Title: cDNA, FLJ95615, highly similar to Homo sapiens ubiquitin-activating enzyme E1C (UBA3 homolog, yeast)(UBE1C), mRNA (B2RBP3) in Homo sapiens

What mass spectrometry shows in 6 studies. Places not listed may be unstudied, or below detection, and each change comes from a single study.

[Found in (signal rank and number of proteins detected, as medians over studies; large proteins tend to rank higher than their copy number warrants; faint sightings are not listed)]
* T2 cells; no. 1400 of 4700 (1 study)
* gingival fibroblasts (Homo sapiens with Human alphaherpesvirus 1); no. 2000 of 5200 (1 study)
* coronary artery smooth muscle cells; no. 1700 of 3600 (2 studies, 1600 to 1800)
* hTERT-BJ-5ta fibroblasts; no. 1600 of 2300 (1 study)

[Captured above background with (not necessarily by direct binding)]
* TLR7 probe vs IgG control [streptavidin pull-downs of cell-surface proximity-labelled human MEL562 melanoma cells]: 9.6-fold (n=3)